**Polar metabolites in human blood plasma from a chronic kidney disease cohort (reversed-phase, positive mode, early eluting)**

Blood plasma from adults in a US chronic kidney disease cohort was profiled with an untargeted commercial LC-MS/MS platform. The aim was to find circulating metabolites that track measured glomerular filtration rate better than creatinine or cystatin C. This acidic positive-ion reversed-phase method captures the more water-soluble compounds, such as amino acids, amines and short-chain acylcarnitines.

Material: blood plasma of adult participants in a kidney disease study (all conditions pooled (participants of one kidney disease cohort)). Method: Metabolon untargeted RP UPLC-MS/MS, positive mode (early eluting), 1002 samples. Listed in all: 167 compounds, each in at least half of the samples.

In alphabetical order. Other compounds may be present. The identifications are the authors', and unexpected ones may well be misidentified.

1-Methyladenosine
1-Methylhistidine
1-Methylimidazoleacetic acid
1-Methylinosine
1-Methylnicotinamide: detected in 999 of 1002
1-Methyluric acid: detected in 752 of 1002
1-Pyrroline-5-carboxylic acid: detected in 649 of 1002
2'-O-Methylcytidine: detected in 961 of 1002
2-Aminobutyric acid
2-Aminoheptanoic acid
2-Hydroxyglutaric acid: detected in 987 of 1002
2-Oxoarginine (tentative): detected in 982 of 1002
2-Piperidinone
2-Pyrrolidinone: detected in 999 of 1002
3-Aminoisobutyric acid
3-Hydroxybutyrylcarnitine: detected in 836 of 1002
3-Methoxytyrosine
3-Methylglutarylcarnitine: detected in 990 of 1002
3-Ureidopropionic acid
4-Acetamidobutanoic acid: detected in 998 of 1002
4-Guanidinobutanoic acid
5'-Methylthioadenosine: detected in 833 of 1002
5-(Galactosylhydroxy)lysine
5-(Trimethylammonio)pentanoic acid
7-Methylguanine
7-Methyluric acid: detected in 827 of 1002
7-Methylxanthine: detected in 754 of 1002
Acisoga: detected in 994 of 1002
Adenine: detected in 983 of 1002
ADMA or SDMA
Alanine
Anthranilic acid: detected in 761 of 1002
Arginine
Argininic acid (tentative)
Asparagine
Aspartic acid
beta-Alanine
Betaine
Caffeine: detected in 747 of 1002
CAR 2:0
CAR 3:0
CAR 4:0
CAR 4:0;DC: detected in 520 of 1002
CAR 5:0
CAR 5:0;DC
CAR 6:0
CAR 6:0;DC: detected in 989 of 1002
CAR 8:0;DC: detected in 864 of 1002
Carnitine
Choline
cis-Urocanic acid: detected in 894 of 1002
Citrulline
Creatine
Creatinine
Cystathionine: detected in 972 of 1002
Cysteine: detected in 998 of 1002
Cysteinesulfinic acid
Cysteinylglycine disulfide: detected in 516 of 1002
Cystine: detected in 998 of 1002
Deoxycarnitine
Diglycerol
Dihydrothymine: detected in 991 of 1002
Dimethyl sulfone: detected in 948 of 1002
Dimethylglycine
Ectoine: detected in 967 of 1002
Ergothioneine
gamma-Glutamyl-2-aminobutyric acid: detected in 895 of 1002
gamma-Glutamyl-epsilon-lysine: detected in 996 of 1002
gamma-Glutamylalanine: detected in 977 of 1002
gamma-Glutamylglutamic acid: detected in 998 of 1002
gamma-Glutamylglutamine: detected in 997 of 1002
gamma-Glutamylglycine: detected in 998 of 1002
gamma-Glutamylhistidine: detected in 998 of 1002
gamma-Glutamylisoleucine (tentative)
gamma-Glutamylleucine: detected in 999 of 1002
gamma-Glutamyllysine: detected in 999 of 1002
gamma-Glutamylmethionine: detected in 993 of 1002
gamma-Glutamylphenylalanine: detected in 997 of 1002
gamma-Glutamylserine: detected in 999 of 1002
gamma-Glutamylthreonine
gamma-Glutamyltryptophan: detected in 572 of 1002
gamma-Glutamyltyrosine: detected in 997 of 1002
gamma-Glutamylvaline
Glutamic acid
Glutamine
Glycerol 3-phosphate
Glycerophosphocholine
Glycerophosphoethanolamine
Glycerophosphoinositol (tentative): detected in 996 of 1002
Glycine
Glycylvaline: detected in 998 of 1002
Homoarginine
Homostachydrine (tentative)
Hypotaurine
Imidazolelactic acid
Imidazolepropionic acid: detected in 978 of 1002
Isoleucine
Kynurenine
Lanthionine: detected in 758 of 1002
Leucine
Leucylalanine: detected in 916 of 1002
Leucylglutamine (tentative): detected in 794 of 1002
Leucylglycine: detected in 995 of 1002
Lysine
Methionine
Methionine sulfone
Methionine sulfoxide
Methyl indole-3-acetate: detected in 573 of 1002
Methylguanidine: detected in 793 of 1002
Methylsuccinoylcarnitine: detected in 770 of 1002
N-Acetyl-1-methylhistidine (tentative): detected in 983 of 1002
N-Acetyl-3-methylhistidine (tentative): detected in 833 of 1002
N-Acetylarginine: detected in 999 of 1002
N-Acetylasparagine
N-Acetylaspartylglutamic acid: detected in 915 of 1002
N-Acetylglucosamine or N-Acetylgalactosamine
N-Acetylglycine
N-Acetylmethionine sulfoxide: detected in 577 of 1002
N-Acetylneuraminic acid
N-Acetylputrescine
N-Methylpipecolic acid: detected in 992 of 1002
N-Methylproline
N1-Acetylspermidine or N8-Acetylspermidine: detected in 991 of 1002
N2,N2-Dimethylguanosine
N4-Acetylcytidine: detected in 678 of 1002
N6,N6,N6-Trimethyllysine
N6-Carboxymethyllysine: detected in 983 of 1002
N6-Methyladenosine: detected in 787 of 1002
Nicotinamide: detected in 975 of 1002
Ornithine
Oxindole: detected in 806 of 1002
Phenylacetylcarnitine: detected in 652 of 1002
Phenylalanine
Phosphate
Phosphocholine: detected in 985 of 1002
Picolinic acid: detected in 729 of 1002
Pimeloylcarnitine or 3-Methyladipoylcarnitine: detected in 663 of 1002
Pipecolic acid
Pro-Hyp-Pro: detected in 999 of 1002
Proline
Prolylglycine: detected in 757 of 1002
Pyroglutamine (tentative)
Quinolinic acid: detected in 998 of 1002
S-Allylcysteine: detected in 580 of 1002
S-Methylcysteine sulfoxide
S-Sulfocysteine: detected in 965 of 1002
Sarcosine: detected in 998 of 1002
Serine
Serotonin: detected in 969 of 1002
Spermidine: detected in 822 of 1002
Stachydrine
Succinylcarnitine
Taurine
Theobromine: detected in 922 of 1002
Thioproline: detected in 994 of 1002
Threonine
Tiglylcarnitine: detected in 993 of 1002
trans-4-Hydroxyproline
Trigonelline
Trimethylamine N-oxide
Tryptophan
Tryptophan betaine: detected in 955 of 1002
Tyrosine
Urea
Valine
Valylglutamine: detected in 855 of 1002
Valylleucine: detected in 695 of 1002

The list covers amino acids and their modified forms, gamma-glutamyl dipeptides, short-chain and dicarboxylic acylcarnitines, and nitrogenous solutes that the kidneys normally clear, such as creatinine, methylguanidine, ADMA or SDMA and N6-carboxymethyllysine. Several compounds come from diet rather than host metabolism, including caffeine, theobromine, trigonelline, stachydrine and ergothioneine. Some are also products of gut microbes, such as trimethylamine N-oxide and imidazolepropionic acid.